**prep (Prolyl endopeptidase) in Danio rerio**

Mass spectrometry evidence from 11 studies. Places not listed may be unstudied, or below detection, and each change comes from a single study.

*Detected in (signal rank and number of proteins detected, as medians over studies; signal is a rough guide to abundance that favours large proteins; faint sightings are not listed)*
- sperm	rank 290 of 4700 (1 study)
- PAC2 cells	rank 710 of 6400 (1 study)
- embryo	rank 600 of 2700 (2 studies, 420 to 790)
- eye	rank 620 of 2700 (1 study)
- gastrointestinal tract	rank 680 of 1700 (1 study)
- larval trunk	rank 1400 of 5700 (1 study)
- heart	rank 670 of 1200 (1 study)
- endothelial cells	rank 860 of 2000 (1 study)
- ventricle	rank 1700 of 5000 (1 study)
- atrium	rank 1800 of 5300 (1 study)
- liver	rank 3200 of 5200 (1 study)